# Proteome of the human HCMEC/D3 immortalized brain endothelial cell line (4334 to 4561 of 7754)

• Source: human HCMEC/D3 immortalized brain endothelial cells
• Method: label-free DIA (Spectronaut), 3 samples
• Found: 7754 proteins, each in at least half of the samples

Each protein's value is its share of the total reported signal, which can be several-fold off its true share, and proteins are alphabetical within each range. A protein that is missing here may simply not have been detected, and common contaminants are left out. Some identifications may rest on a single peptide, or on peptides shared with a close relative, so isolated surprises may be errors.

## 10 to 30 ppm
• Active breakpoint cluster region-related protein (ABR)
• Long-chain-fatty-acid--CoA ligase 5 (ACSL5)
• Disintegrin and metalloproteinase domain-containing protein 15 (ADAM15)
• A disintegrin and metalloproteinase with thrombospondin motifs 9 (ADAMTS9)
• A-kinase anchor protein 11 (AKAP11)
• Ankyrin-2 (ANK2)
• Rho guanine nucleotide exchange factor 10 (ARHGEF10)
• Rho guanine nucleotide exchange factor 12 (ARHGEF12)
• Armadillo repeat-containing protein 1 (ARMC1)
• Arpin (ARPIN)
• Arrestin domain-containing protein 1 (ARRDC1)
• Arf-GAP with SH3 domain, ANK repeat and PH domain-containing protein 2 (ASAP2)
• Activating signal cointegrator 1 complex subunit 1 (ASCC1)
• Isoaspartyl peptidase/L-asparaginase (ASRGL1)
• Polyamine-transporting ATPase 13A3 (ATP13A3)
• ATP synthase F(0) complex subunit j, mitochondrial (ATP5MJ)
• Aurora kinase B (AURKB)
• Cell death regulator Aven (AVEN)
• BAG family molecular chaperone regulator 1 (BAG1)
• Branched-chain alpha-ketoacid dehydrogenase kinase (BCKDK)
• Mitochondrial chaperone BCS1 (BCS1L)
• Biorientation of chromosomes in cell division protein 1-like 1 (BOD1L1)
• Serine hydrolase BPHL (BPHL)
• Bromodomain-containing protein 2 (BRD2)
• Glycoprotein-N-acetylgalactosamine 3-beta-galactosyltransferase 1 (C1GALT1)
• Calcium/calmodulin-dependent protein kinase kinase 2 (CAMKK2)
• Caspase-6 (CASP6)
• Cyclin-D1-binding protein 1 (CCNDBP1)
• Cyclin-K (CCNK)
• Complement decay-accelerating factor (CD55)
• CDC42 small effector protein 2 (CDC42SE2)
• Cadherin-5 (CDH5)
• Chromodomain Y-like protein (CDYL)
• Centromere protein F (CENPF)
• Glutathione-specific gamma-glutamylcyclotransferase 2 (CHAC2)
• Chromodomain-helicase-DNA-binding protein 1-like (CHD1L)
• Charged multivesicular body protein 7 (CHMP7)
• Cordon-bleu protein-like 1 (COBLL1)
• COMM domain-containing protein 5 (COMMD5)
• Ubiquinone biosynthesis protein COQ9, mitochondrial (COQ9)
• Cytochrome c oxidase subunit 6A1, mitochondrial (COX6A1)
• Copine-2 (CPNE2)
• Rootletin (CROCC)
• CUE domain-containing protein 2 (CUEDC2)
• CXXC-type zinc finger protein 1 (CXXC1)
• Transmembrane reductase CYB561D2 (CYB561D2)
• Diacylglycerol lipase-beta (DAGLB)
• DIS3-like exonuclease 2 (DIS3L2)
• DnaJ homolog subfamily B member 2 (DNAJB2)
• EH domain-binding protein 1-like protein 1 (EHBP1L1)
• Etoposide-induced protein 2.4 homolog (EI24)
• Ephrin type-B receptor 2 (EPHB2)
• Transcriptional regulator ERG (ERG)
• Ergosterol biosynthetic protein 28 homolog (ERG28)
• Exocyst complex component 5 (EXOC5)
• Protein FAM136A (FAM136A)
• FAST kinase domain-containing protein 2, mitochondrial (FASTKD2)
• FAST kinase domain-containing protein 5, mitochondrial (FASTKD5)
• Protocadherin Fat 4 (FAT4)
• F-box only protein 3 (FBXO3)
• IgG receptor FcRn large subunit p51 (FCGRT)
• F-BAR domain only protein 2 (FCHO2)
• FHF complex subunit HOOK interacting protein 2A (FHIP2A)
• Acidic fibroblast growth factor intracellular-binding protein (FIBP)
• Vascular endothelial growth factor receptor 1 (FLT1)
• Formin-like protein 1 (FMNL1)
• Formin-binding protein 1 (FNBP1)
• Formin-binding protein 4 (FNBP4)
• Tyrosine-protein kinase Fyn (FYN)
• N-acetylgalactosamine kinase (GALK2)
• Glutamyl-tRNA(Gln) amidotransferase subunit B, mitochondrial (GATB)
• PDZ domain-containing protein GIPC2 (GIPC2)
• Growth factor receptor-bound protein 10 (GRB10)
• Gasdermin-E (GSDME)
• Transcription initiation factor IIA subunit 2 (GTF2A2)
• General transcription factor IIH subunit 2 (GTF2H2/GTF2H2C)
• Putative GTP-binding protein 6 (GTPBP6)
• HAUS augmin-like complex subunit 7 (HAUS7)
• Probable E3 ubiquitin-protein ligase HERC1 (HERC1)
• Porphobilinogen deaminase (HMBS)
• High mobility group protein 20A (HMG20A)
• Isoamyl acetate-hydrolyzing esterase 1 homolog (IAH1)
• Intraflagellar transport protein 172 homolog (IFT172)
• Ras GTPase-activating-like protein IQGAP2 (IQGAP2)
• Interleukin-1 receptor-associated kinase 1 (IRAK1)
• Interleukin-1 receptor-associated kinase 4 (IRAK4)
• Probable E3 ubiquitin-protein ligase IRF2BPL (IRF2BPL)
• Junction plakoglobin (JUP)
• Histone acetyltransferase KAT7 (KAT7)
• Katanin p80 WD40 repeat-containing subunit B1 (KATNB1)
• Chromosome-associated kinesin KIF4B (KIF4B)
• Leucine carboxyl methyltransferase 1 (LCMT1)
• Legumain (LGMN)
• U6 snRNA-associated Sm-like protein LSm1 (LSM1)
• Protein LTV1 homolog (LTV1)
• Mitogen-activated protein kinase 9 (MAPK9)
• E3 ubiquitin-protein ligase MARCHF5 (MARCHF5)
• Mediator of RNA polymerase II transcription subunit 12 (MED12)
• Mediator of RNA polymerase II transcription subunit 24 (MED24)
• Mediator of RNA polymerase II transcription subunit 27 (MED27)
• Monoglyceride lipase (MGLL)
• Mitochondrial genome maintenance exonuclease 1 (MGME1)
• Misshapen-like kinase 1 (MINK1)
• Protein MIS12 homolog (MIS12)
• Protein Mis18-alpha (MIS18A)
• Mixed lineage kinase domain-like protein (MLKL)
• MOB kinase activator 3C (MOB3C)
• Large ribosomal subunit protein bL20m (MRPL20)
• Cytochrome b (MT-CYB)
• Myotubularin (MTM1)
• Phosphatidylinositol-3-phosphate phosphatase MTMR1 (MTMR1)
• Phosphatidylinositol-3,5-bisphosphate 3-phosphatase MTMR2 (MTMR2)
• Unconventional myosin-Id (MYO1D)
• Myocardial zonula adherens protein (MYZAP)
• Condensin-2 complex subunit H2 (NCAPH2)
• Nuclear receptor coactivator 7 (NCOA7)
• Neuronal growth regulator 1 (NEGR1)
• NFATC2-interacting protein (NFATC2IP)
• Nuclear factor NF-kappa-B p100 subunit (NFKB2)
• Nucleolar protein 12 (NOL12)
• Nucleolar protein 8 (NOL8)
• BOS complex subunit NOMO3 (NOMO3/NOMO2)
• Histone-lysine N-methyltransferase NSD2 (NSD2)
• Neurotrophin-3 (NTF3)
• ADP-ribose pyrophosphatase, mitochondrial (NUDT9)
• Nucleoporin NUP42 (NUP42)
• Origin recognition complex subunit 2 (ORC2)
• Protein mono-ADP-ribosyltransferase PARP14 (PARP14)
• Myomegalin (PDE4DIP)
• Chronophin (PDXP)
• Polyhomeotic-like protein 2 (PHC2)
• Type 1 phosphatidylinositol 4,5-bisphosphate 4-phosphatase (PIP4P1)
• Type 2 phosphatidylinositol 4,5-bisphosphate 4-phosphatase (PIP4P2)
• Phosphatidylinositol 4-phosphate 5-kinase type-1 alpha (PIP5K1A)
• Pleckstrin homology domain-containing family F member 2 (PLEKHF2)
• Serine/threonine-protein kinase PLK4 (PLK4)
• Putative postmeiotic segregation increased 2-like protein 11 (PMS2P11)
• RNA-binding protein PNO1 (PNO1)
• DNA-directed RNA polymerase I subunit RPA49 (POLR1E)
• Apoptosis-stimulating of p53 protein 1 (PPP1R13B)
• Protein phosphatase 1 regulatory subunit 35 (PPP1R35)
• Serine/threonine-protein phosphatase 2A 56 kDa regulatory subunit gamma isoform (PPP2R5C)
• Serine/threonine-protein phosphatase 6 catalytic subunit (PPP6C)
• Pyrroline-5-carboxylate reductase 3 (PYCR3)
• Pygopus homolog 2 (PYGO2)
• Queuine tRNA-ribosyltransferase catalytic subunit 1 (QTRT1)
• Ras-related protein Rab-4A (RAB4A)
• Retinol-binding protein 3 (RBP3)
• RCC1-like G exchanging factor-like protein (RCC1L)
• Retinol dehydrogenase 13 (RDH13)
• Receptor expression-enhancing protein 4 (REEP4)
• E3 ubiquitin-protein ligase RNF31 (RNF31)
• RING-box protein 2 (RNF7)
• mRNA-capping enzyme (RNGTT)
• Ribosomal protein uL30-like (RPL7L1)
• Ribonuclease P protein subunit p38 (RPP38)
• Ras-related GTP-binding protein A (RRAGA)
• Ribosomal protein S6 kinase-related protein (RSKR)
• Histone deacetylase complex subunit SAP130 (SAP130)
• Retinoid-inducible serine carboxypeptidase (SCPEP1)
• SCY1-like protein 2 (SCYL2)
• 45 kDa calcium-binding protein (SDF4)
• Selenoprotein H (SELENOH)
• Selenoprotein S (SELENOS)
• Plasminogen activator inhibitor 2 (SERPINB2)
• Histone-lysine N-methyltransferase SETD7 (SETD7)
• Nucleotide exchange factor SIL1 (SIL1)
• Tyrosine-protein phosphatase non-receptor type substrate 1 (SIRPA)
• Solute carrier family 12 member 2 (SLC12A2)
• Solute carrier family 25 member 35 (SLC25A35)
• Solute carrier family 35 member B1 (SLC35B1)
• Solute carrier family 38 member 10 (SLC38A10)
• Sodium-coupled neutral amino acid transporter 7 (SLC38A7)
• Solute carrier family 49 member 4 (SLC49A4)
• Stromal membrane-associated protein 2 (SMAP2)
• Structural maintenance of chromosomes protein 6 (SMC6)
• U4/U6.U5 small nuclear ribonucleoprotein 27 kDa protein (SNRNP27)
• Sorting nexin-4 (SNX4)
• S1 RNA-binding domain-containing protein 1 (SRBD1)
• Helicase SRCAP (SRCAP)
• Microtubule nucleation factor SSNA1 (SSNA1)
• StAR-related lipid transfer protein 13 (STARD13)
• Signal transducer and activator of transcription 5B (STAT5B)
• Stimulator of interferon genes protein (STING1)
• Serine/threonine-protein kinase 4 (STK4)
• Syntaxin-3 (STX3)
• Sulfotransferase 1B1 (SULT1B1)
• Surfeit locus protein 1 (SURF1)
• Transcription initiation factor TFIID subunit 9 (TAF9)
• RISC-loading complex subunit TARBP2 (TARBP2)
• Protein TASOR (TASOR)
• TBC1 domain family member 2B (TBC1D2B)
• V-type proton ATPase 116 kDa subunit a 3 (TCIRG1)
• Telomeric repeat-binding factor 2 (TERF2)
• Dimethyladenosine transferase 1, mitochondrial (TFB1M)
• Dimethyladenosine transferase 2, mitochondrial (TFB2M)
• Bax inhibitor 1 (TMBIM6)
• Transmembrane protein 230 (TMEM230)
• Thioredoxin-related transmembrane protein 4 (TMX4)
• Transportin-2 (TNPO2)
• Trinucleotide repeat-containing gene 6B protein (TNRC6B)
• Tensin-2 (TNS2)
• TOM1-like protein 1 (TOM1L1)
• Torsin-1B (TOR1B)
• Torsin-4A (TOR4A)
• E3 ubiquitin-protein ligase TRIM11 (TRIM11)
• E3 ubiquitin-protein ligase TRIM32 (TRIM32)
• Ubiquitin-like modifier-activating enzyme 7 (UBA7)
• Ubiquitin-associated and SH3 domain-containing protein A (UBASH3A)
• Uracil-DNA glycosylase (UNG)
• Unconventional prefoldin RPB5 interactor 1 (URI1)
• Vesicle transport protein USE1 (USE1)
• Ubiquitin carboxyl-terminal hydrolase 36 (USP36)
• Ubiquitin carboxyl-terminal hydrolase 8 (USP8)
• Vacuolar protein sorting-associated protein 33B (VPS33B)
• VPS35 endosomal protein-sorting factor-like (VPS35L)
• WASH complex subunit 4 (WASHC4)
• Actin nucleation-promoting factor WASL (WASL)
• Protein Wiz (WIZ)
• DNA repair protein complementing XP-C cells (XPC)
• YEATS domain-containing protein 4 (YEATS4)
• Protein YIF1B (YIF1B)
• YTH domain-containing family protein 1 (YTHDF1)
• Zinc finger CCCH domain-containing protein 13 (ZC3H13)
• Palmitoyltransferase ZDHHC20 (ZDHHC20)
• Zinc finger FYVE domain-containing protein 1 (ZFYVE1)
• Zinc finger CCCH-type with G patch domain-containing protein (ZGPAT)
• Outer kinetochore KNL1 complex subunit ZWINT (ZWINT)